Farnesyl pyrophosphate synthase (fdps) in Danio rerio [Q4V916]

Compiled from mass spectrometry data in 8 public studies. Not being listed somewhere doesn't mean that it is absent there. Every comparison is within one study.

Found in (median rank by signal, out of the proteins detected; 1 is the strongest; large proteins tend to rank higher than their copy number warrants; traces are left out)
PAC2 cells | #460 of 6400 (1 study)
liver | #1500 of 5200 (1 study)
gastrointestinal tract | #1100 of 1700 (1 study)
eye | #1700 of 2700 (1 study)
larva | #2500 of 6000 (1 study)
ventricle | #2300 of 5000 (1 study)
sperm | #2300 of 4700 (1 study)
atrium | #2400 of 5300 (1 study)
larval trunk | #3900 of 5700 (1 study)

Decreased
zebrafish PAC2 embryonic cell line cultured cells | day 28 (late stationary phase) vs day 4 (early exponential phase) | 4.5× (n=3)
zebrafish PAC2 embryonic cell line cultured cells | day 18 (early stationary phase) vs day 7 (mid-exponential phase) | 2.1× (n=3)